## SAOUHSC_00204 – Nitric oxide dioxygenase in Staphylococcus aureus

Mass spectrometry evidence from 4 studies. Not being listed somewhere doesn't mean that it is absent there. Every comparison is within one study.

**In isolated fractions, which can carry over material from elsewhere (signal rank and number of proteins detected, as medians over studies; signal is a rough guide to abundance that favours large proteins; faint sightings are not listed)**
• cultured cells, cell surface	no. 42 of 750 (1 study)
• cultured cells, culture medium	no. 110 of 800 (1 study)

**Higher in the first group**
• Staphylococcus aureus USA300 JE2 strains grown in Mueller-Hinton broth; monensin-resistant mutant 2 vs susceptible parent strain: 1.6x (n=2)
• Staphylococcus aureus USA300 JE2 strains grown in Mueller-Hinton broth; monensin-resistant mutant 3 vs susceptible parent strain: 1.8x (n=2)
• Staphylococcus aureus USA300 JE2 strains grown in Mueller-Hinton broth; monensin-resistant mutant 4 vs susceptible parent strain: 1.6x (n=2)
• Staphylococcus aureus NCTC 8325 cultures in exponential growth phase; 0.39 µM I16 vs DMSO, exponential phase: 1.6x (n=3)
• Staphylococcus aureus NCTC 8325 cultures in exponential growth phase; 3.13 µM I16 vs DMSO, exponential phase: 2x (n=3)
• Staphylococcus aureus NCTC 8325 cultures in stationary growth phase; 3.13 µM I16 vs DMSO, stationary phase: 2x (n=3)

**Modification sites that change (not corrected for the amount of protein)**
• T221 phosphorylation (Q2G2P2): Staphylococcus aureus NCTC 8325 cells; acidic pH 5.5 vs pH 7.4, wild type: 3x higher (n=4)